== Mycobacterium tuberculosis khpA (RNA-binding protein KhpA) [P9WFM7] ==

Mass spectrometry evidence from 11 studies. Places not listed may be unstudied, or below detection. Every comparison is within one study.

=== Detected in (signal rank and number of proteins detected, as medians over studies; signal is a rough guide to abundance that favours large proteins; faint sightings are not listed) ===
* cultured cells [no. 630 of 2100 (10 studies, middle half 540 to 670)]

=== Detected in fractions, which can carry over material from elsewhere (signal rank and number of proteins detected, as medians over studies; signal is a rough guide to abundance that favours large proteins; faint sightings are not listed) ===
* cultured cells, culture medium [no. 210 of 780 (1 study)]

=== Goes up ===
* acid stress pH 4.5 vs pH 6.5, in culture filtrate of Mycobacterium tuberculosis clinical isolate S169 cultures: 1.7-fold (n=3)